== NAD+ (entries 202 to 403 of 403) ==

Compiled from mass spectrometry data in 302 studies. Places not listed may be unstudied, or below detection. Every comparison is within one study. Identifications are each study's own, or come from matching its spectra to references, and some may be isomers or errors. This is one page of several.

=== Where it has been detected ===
- soft tissue sarcoma (Mus musculus)	1 study
- intestinal organoids (Mus musculus)	1 study
- hypothalamus (Mus musculus)	1 study
- medulla (Mus musculus)	1 study
- midbrain (Mus musculus)	1 study
- olfactory bulb (Mus musculus)	1 study
- pons (Mus musculus)	1 study
- thalamus (Mus musculus)	1 study
- basal ganglia (Mus musculus)	1 study
- brown adipose tissue (Mus musculus)	1 study
- CD4+ T cells (Mus musculus)	1 study
- macrophages (Mus musculus)	1 study
- macrophages (Mus musculus with Homo sapiens)	1 study
- stress erythroid progenitors (Mus musculus)	1 study
- duodenum (Mus musculus)	1 study
- skeletal muscle (tibialis anterior) (Mus musculus)	1 study
- skeletal muscle (upper arm) (Mus musculus)	1 study
- 4T1 cells (Mus musculus)	1 study
- hematopoietic stem and progenitor cells (Mus musculus)	1 study
- tumor-infiltrating neutrophils (Mus musculus)	1 study
- intestinal epithelial cells (Mus musculus)	1 study
- Fh1fl/fl cells (Mus musculus)	1 study
- Fh1-/- cells (Mus musculus)	1 study
- kidney epithelial cells (Mus musculus)	1 study
- cerebral cortex (Mus musculus)	1 study
- mesenchymal stem cells (Mus musculus)	1 study
- hypothalamus neurons (Mus musculus)	1 study
- tumor-associated myeloid cells (Mus musculus)	1 study
- eye organoids (Mus musculus)	1 study
- choroid plexus (Mus musculus)	1 study
- cultured kidney cells (Mus musculus)	1 study
- fetal brain (Mus musculus)	1 study
- fetal heart (Mus musculus)	1 study
- fetal liver (Mus musculus)	1 study
- HY19636 cells (Mus musculus)	1 study
- MEL cells (Mus musculus)	1 study
- erythroid progenitor cells (Mus musculus)	1 study
- cecum (Mus musculus)	1 study
- small intestine (Mus musculus)	1 study
- cerebrospinal fluid (Mus musculus)	1 study
- embryonic liver (Mus musculus)	1 study
- embryonic cerebrospinal fluid (Mus musculus)	1 study
- colon mucosa (Mus musculus)	1 study
- extraocular muscle (Mus musculus)	1 study
- CAR-T cells (Mus musculus)	1 study
- CD8 CAR-T cells (Mus musculus)	1 study
- bladder (Mus musculus)	1 study
- pancreas (Mus musculus)	1 study
- thymus (Mus musculus)	1 study
- tongue (Mus musculus)	1 study
- microglia (Mus musculus)	1 study
- stomach contents (Mus musculus)	1 study
- proximal small intestine contents (Mus musculus)	1 study
- peritoneal macrophages (Mus musculus with Salmonella enterica)	1 study
- articular chondrocytes (Mus musculus)	1 study
- bone marrow-derived macrophages (Mus musculus with Escherichia coli)	1 study
- Pfa1 cells (Mus musculus)	1 study
- extensor digitorum longus muscle (Mus musculus)	1 study
- soleus muscle (Mus musculus)	1 study
- lung tumor-derived cell lines (Mus musculus)	1 study
- MPNST cell lines (Mus musculus)	1 study
- 3T3-L1 cells (Mus musculus)	1 study
- natural killer cells (Mus musculus)	1 study
- astrocytes (Mus musculus)	1 study
- small cell lung cancer cells (Mus musculus)	1 study
- T cells (Mus musculus)	1 study
- edible part (Musa acuminata)	1 study
- cultured cells (Nitzschia lecointei)	1 study
- skeletal muscle (Oryctolagus cuniculus)	1 study
- flag leaf (Oryza sativa)	1 study
- leaf (Oryza sativa)	1 study
- muscle (Palaemon serratus)	1 study
- nervous gland (Palaemon serratus)	1 study
- edible part (Phaseolus vulgaris)	1 study
- cultured cells (Plasmodium falciparum)	1 study
- infected red blood cells (Plasmodium falciparum)	1 study
- cultured cells (Porphyromonas gingivalis)	1 study
- amniotic fluid (Rattus norvegicus)	1 study
- retina (Rattus norvegicus)	1 study
- blood plasma (Rattus norvegicus)	1 study
- gastrocnemius muscle (Rattus norvegicus)	1 study
- heart (Rattus norvegicus)	1 study
- white adipose tissue (Rattus norvegicus)	1 study
- kidney (Rattus norvegicus)	1 study
- lung (Rattus norvegicus)	1 study
- brown adipose tissue (Rattus norvegicus)	1 study
- cultured cells (Salmonella enterica)	1 study
- adult female worms (Schistosoma mansoni)	1 study
- edible part (Solanum lycopersicum)	1 study
- cultured cells (Staphylococcus aureus)	1 study
- cultured cells (Streptococcus mutans)	1 study
- cultured cells (Synechococcus elongatus)	1 study
- cultured cells (Trypanosoma brucei brucei)	1 study
- tadpole (Xenopus tropicalis)	1 study
- whole tadpole (Xenopus tropicalis)	1 study
- leaf (Zea mays)	1 study
- leaf (Zea mays with Cochliobolus heterostrophus)	1 study
- gut (microbial community with Mus musculus)	1 study
- small intestine contents (microbial community with Mus musculus)	1 study
- cecal contents (microbial community with Mus musculus)	1 study
- feces (microbial community with Mus musculus)	1 study
- lake water column (microbial community)	1 study

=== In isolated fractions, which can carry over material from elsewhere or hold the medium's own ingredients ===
- cultured cells, culture medium (Acutalibacter muris)	1 study
- egg, polar extract (Apis mellifera)	1 study
- cultured cells, culture medium (Bacteroides caecimuris)	1 study
- cultured cells, culture medium (Blautia coccoides)	1 study
- cultured cells, culture medium (Enterococcus faecalis)	1 study
- cultured cells, culture medium (Escherichia coli)	1 study
- BT-474 cells, culture medium (Homo sapiens)	1 study
- neural progenitor cells, culture medium (Homo sapiens)	1 study
- heart interstitial fluid, interstitial fluid (Mus musculus)	1 study
- kidney interstitial fluid, interstitial fluid (Mus musculus)	1 study
- liver interstitial fluid, interstitial fluid (Mus musculus)	1 study
- lung interstitial fluid, interstitial fluid (Mus musculus)	1 study
- mesenchymal stem cells, cytosol (Mus musculus)	1 study
- mesenchymal stem cells, mitochondria (Mus musculus)	1 study
- reactor water, culture medium (microbial community)	1 study

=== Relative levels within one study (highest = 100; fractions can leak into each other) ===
- Mus musculus: basal ganglia 100, cerebral cortex 93, olfactory bulb 56, cerebellum 31, down to hippocampus 8
- Mus musculus: basal ganglia 100, cerebral cortex 78, olfactory bulb 56, cerebellum 32, down to medulla 17
- Mus musculus: kidney 100, heart 96, liver 72, lung 12
- Mus musculus: liver interstitial fluid interstitial fluid 100, heart interstitial fluid interstitial fluid 48, kidney interstitial fluid interstitial fluid 32, lung interstitial fluid interstitial fluid 21

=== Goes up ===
- MDI differentiation day 4 vs undifferentiated — mouse 3T3-L1 cells — 2.7× (n=3)
- MDI differentiation day 8 vs undifferentiated — mouse 3T3-L1 cells — 2.5× (n=3)
- day 7 of differentiation vs day 0, control siRNA — mouse 3T3-L1 cells — 2.6× (n=3)
- doxycycline (endogenous NRF2 knockdown, full-length NRF2 rescue) vs no doxycycline — human A549 lung cancer cells with doxycycline-inducible NRF2 shRNA and shRNA-resistant full-length NRF2 — 1.8× (n=4)
- LPS (3 h) vs untreated, wild type — mouse bone marrow-derived macrophages — 1.9× (n=4)
- killed Citrobacter rodentium (4 h) vs untreated — bone marrow-derived macrophages from mice — 1.7× (n=4)
- fiber-rich vs fiber-free diet, both colonized with 14SM — cecal contents of BALB/c mice colonized with a 14-member synthetic human gut microbiota — quantified only in 14SM fiber-rich (n=4)
- 16 weeks vs 3 weeks old — cerebellum of male and female C57BL/6NCrl mice — 2.5× (n=16)
- 16 weeks vs 3 weeks old — cerebral cortex of male and female C57BL/6NCrl mice — 1.9× (n=16)
- intestinal epithelium-specific TIGAR knockout vs wild type, both with DSS — colon tissue of TIGAR-floxed mice — 1.5× (n=3)
- nos complement vs nos mutant — Staphylococcus aureus cells grown 4 h in tryptic soy broth without dextrose — 1.6× (n=3)
- decoyinine (0.1 mg/mL, 15 min) vs DMSO — Enterococcus faecalis OG1RF cultured in FMC-AUG medium to OD600 0.25 — 2× (n=3)
- Blautia coccoides culture vs uninoculated medium — culture supernatant of Blautia coccoides grown anaerobically in modified BHI broth vs uninoculated modified BHI broth processed like culture supernatants — quantified only in B. coccoides (n=4)
- Ift88 knockout vs Ift88 rescue — mouse Ift88-null kidney cells — 2× (n=6)
- high-cellulose purified diet with 8% inulin vs low-fiber purified diet, both with anti-PD-1 — feces of female C57BL/6J mice bearing subcutaneous tumors — 2.2× (n=6)
- LPS (3 mg/kg, 18 h) vs sham control — hearts of young adult (10-week-old) male C57BL/6J mice — 1.6× (n=6)
- P. falciparum-infected vs uninfected red blood cells, both untreated — magnetically purified Plasmodium falciparum 3D7 trophozoite-infected human red blood cells vs uninfected human red blood cells — 10× (n=3, technical repeats)
- vitamin A-deficient diet vs regular chow, in wild type mice — kidney cortex of adult male C57BL/6 mice — 2× (n=4)
- starvation (4 h) vs feeding (4 h), both empty vector RNAi — L1 larvae of Caenorhabditis elegans — 1.6× (n=3)
- Cochliobolus heterostrophus inoculation vs mock, both after heat stress and return to 28°C — leaves of 14-day-old maize plants — 5.9× (n=4)
- intermittent fasting vs ad libitum feeding, in wild-type mice — liver of adult mice — 2.1× (n=4)
- daytime feeding vs night feeding, collected at ZT23 — liver of adult male C57BL/6 mice — 12× (n=3)
- p38 gamma knockdown vs scrambled control — human MDA-MB-231 breast cancer cells — 2.1× (n=10)
- hypoxia vs normoxia — bone marrow mesenchymal stem cells from mouse, commercially obtained, cultured — 2.9× (n=4)
- hypoxia vs normoxia — mitochondrial fraction of mouse bone marrow mesenchymal stem cells, cultured — 2.1× (n=4)
- once-weekly prednisone vs vehicle — quadriceps muscle of 6-month-old male DBA/2J-mdx mice — 2.6× (n=3)
- SC144 vs vehicle, both in monocrotaline rats — right ventricular free wall of adult male rats — 1.8× (n=10)
- last week before death vs more than 12 weeks before death — urine of patients with lung cancer — 1.8× (n=26)

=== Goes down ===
- Idh3b siRNA vs control siRNA, day 7 of differentiation — mouse 3T3-L1 cells — 1.9× (n=3)
- 4T1-SkM subline vs parental 4T1 — mouse 4T1 breast cancer cells — 4.5× (n=3)
- LPS priming and ATP stimulation vs untreated — bone marrow-derived macrophages from mice, cultured with L929-conditioned medium — 5.2× (n=4)
- live E. coli (18 h) vs untreated, wild type — bone marrow-derived macrophages differentiated in culture from mice — 2.7× (n=3)
- heat-killed E. coli (18 h) vs untreated, wild type — bone marrow-derived macrophages differentiated in culture from mice — 5.4× (n=3)
- heat-killed vs live E. coli (6 h), wild type — bone marrow-derived macrophages differentiated in culture from mice — 2.3× (n=7)
- killed Pseudomonas aeruginosa (4 h) vs untreated — bone marrow-derived macrophages from mice — 2.3× (n=4)
- PTEN, TP53, CDKN2A and CDKN2B knockout vs wild type, both 4 months old — human iPSC-derived brain organoids — 2.1× (n=5)
- 0.1 µM rotenone vs untreated (24 h) — human BT-474 breast cancer cells — 1.5× (n=3)
- 1 µM rotenone vs untreated (24 h) — human BT-474 breast cancer cells — 1.9× (n=3)
- 2 µM rotenone vs untreated (24 h) — human BT-474 breast cancer cells — 1.7× (n=3)
- 5 µM rotenone vs untreated (24 h) — human BT-474 breast cancer cells — 1.7× (n=3); this study has 2 more such comparisons
- 40 µM Fasnall vs vehicle — human BT-474 breast cancer cells — 1.6× (n=3)
- 10 µM Fasnall vs vehicle — human BT-474 breast cancer cells — 1.6× (n=3)
- 20 µM Fasnall vs vehicle — human BT-474 breast cancer cells — 1.6× (n=3)
- 40 uM Fasnall vs untreated — human BT-474 breast cancer cells (intracellular metabolites) — 1.7× (n=3)
- 40 uM Fasnall plus 5 mM dimethylmalonate vs 40 uM Fasnall alone — human BT-474 breast cancer cells (intracellular metabolites) — 1.6× (n=3)
- 5 uM Fasnall vs untreated — human BT-474 breast cancer cells (intracellular metabolites) — 1.5× (n=3)
- G6pd knockout vs G6pd control — activated splenic naive CD8+ T cells from male C57BL/6J mice, cultured with anti-CD3, anti-CD28 and IL-2 for 24 h — 35× (n=3)
- 36 °C vs 22 °C ambient temperature for 7 days — cecal contents of mice — 1.7× (n=10)
- amoxicillin vs vehicle — luminal contents of the cecum of C57BL/6 mice — 4.4× (n=6)
- amoxicillin vs vehicle — luminal contents of the colon of C57BL/6 mice — 4× (n=5)
- OgdA/SsaD succinate-producing strain vs wild type — Synechococcus elongatus PCC 11801 cells grown at 1% CO2 — 2.5× (n=3)
- OgdA/SsaD/PEPC succinate-producing strain vs wild type — Synechococcus elongatus PCC 11801 cells grown at 1% CO2 — 3.5× (n=3)
- 4 °C vs -1 °C, at salinity 32 — axenic cultures of the Antarctic sea-ice diatom Nitzschia lecointei — 2.2× (n=3)
- RBP42 knockdown (2 days) vs wild type — bloodstream-form Trypanosoma brucei brucei RBP42Ty1 conditional knockdown cells — 1.6× (n=4)
- 0.15 mM MnCl2 vs untreated — Bacillus subtilis CU1065 cells grown in LB — 1.7× (n=3)
- 0.15 mM MnCl2 for 60 min vs untreated, yqgC sodA deletion — Bacillus subtilis CU1065 cells grown in LB — 23× (n=3)
- C9orf72 BAC transgene vs wild type, both given saline — frontal cortex of 6-month-old C9orf72 BAC transgenic mice vs frontal cortex of 6-month-old wild-type littermate mice — 1.6× (n=6)
- KPC tumor-bearing vs saline control, young mice — gastrocnemius muscle of young (8-week-old) male mice — 1.6× (n=5)
- 10 Gy irradiation vs no irradiation, both iron-infused — heart of adult mice — 2.8× (n=5)
- 11 Gy irradiation vs no irradiation, both iron-infused — heart of adult mice — 2.3× (n=5)
- CHCHD10 S55L mutant vs wild type at 125 days — heart tissue of mice — 6.4× (n=6)
- CHCHD10 S55L mutant vs wild type at 225 days — heart tissue of mice — 2.8× (n=5)
- CHCHD10 S59L/+ knock-in vs wild type — heart of symptomatic mice — 3.5× (n=12)
- 6Pgd knockdown vs empty vector control — J774A.1 mouse macrophage cells — 2× (n=5)
- SHIN1 (1.25 uM, 48 h) vs vehicle, both in 2000 nM folic acid — human K562 cells — 1.5× (n=3)
- 38°C vs 28°C growth, mock-inoculated — leaves of 14-day-old maize plants — 7.1× (n=5)
- streptozotocin-induced diabetes vs non-diabetic, both on normal control diet — liver of adult male C57BL/6J mice fasted 16 h and then fed a liquid diet — 2.7× (n=8)
- 4T1 breast cancer (14 days) vs sham, in wild type — liver of adult female BALB/c mice — 2.1× (n=5)
- 4T1 breast cancer (14 days) vs sham, in Nnmt knockout — liver of adult female BALB/c mice — 2× (n=5)
- GalNAc-siChREBP vs GalNAc-siCtrl — liver of male obese-prone CD Sprague Dawley rats fed a high-fat/high-sucrose diet — 2.2× (n=4)
- squamous cell carcinoma vs adenocarcinoma — resected lung tumours from patients with lung cancer — 1.5× (n=16)
- BCS vs vehicle — human NALM6 leukemia cells — 1.5× (n=3)
- Babesia divergens infection vs uninfected — human A+ erythrocyte cultures (pellets) — 2.4× (n=4)
- mdx vs C57Bl/10 wild type — skeletal muscle of adult male mice — 1.9× (n=5)
- fasting for 4 hours vs fed ad libitum — whole Caenorhabditis elegans worms — 1.9× (n=3)
- human IMPDH2 S160del overexpression vs uninjected — whole stage 41 Xenopus tropicalis tadpoles — 1.5× (n=5)

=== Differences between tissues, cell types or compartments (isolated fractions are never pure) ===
- cerebellum vs cerebral cortex — brain regions of 92-week-old wild-type C57BL/6N mice — 3.2× lower (n=16)
- liver vs heart — Mus musculus — 1.5× lower (n=8)
- liver vs pancreas cancer cell lines — Homo sapiens — 1.5× lower (n=25)
- lung vs heart — Mus musculus — 7.8× lower (n=7)
- olfactory bulb vs cerebral cortex — brain regions of 92-week-old wild-type C57BL/6N mice — 1.5× lower (n=15)